Arabidopsis thaliana PME61 (Probable pectinesterase/pectinesterase inhibitor 61)

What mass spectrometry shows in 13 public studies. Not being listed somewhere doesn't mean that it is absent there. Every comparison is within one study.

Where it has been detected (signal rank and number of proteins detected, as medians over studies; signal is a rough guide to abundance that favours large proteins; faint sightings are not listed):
leaf | no. 1600 of 3700 (3 studies, 160 to 2500)
rosette | no. 2900 of 4600 (2 studies, 2400 to 3500)
whole plant | no. 3000 of 4600 (1 study)
seedling | no. 3500 of 6000 (2 studies, 2800 to 4200)

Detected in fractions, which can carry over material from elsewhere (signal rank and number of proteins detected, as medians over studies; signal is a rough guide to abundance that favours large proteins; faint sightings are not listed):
rosette, apoplast | no. 140 of 820 (1 study)
leaf apoplast, apoplastic fluid (Arabidopsis thaliana with Albugo candida) | no. 460 of 2000 (1 study)
leaf apoplast, apoplastic fluid (Arabidopsis thaliana with Albugo laibachii) | no. 590 of 2000 (1 study)

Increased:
pNHP1 line vs wild type [leaves of 28-day-old Arabidopsis thaliana plants]: 3.6x (n=3)
pNHP2 line vs wild type [leaves of 28-day-old Arabidopsis thaliana plants]: 4.1x (n=3)
var1-1 mutant vs wild type, under cold stress at 12 °C [whole Arabidopsis thaliana plants]: 6.2x (n=3)
light-grown vs dark-grown [Arabidopsis thaliana cell suspension cultures]: quantified only in light (n=4)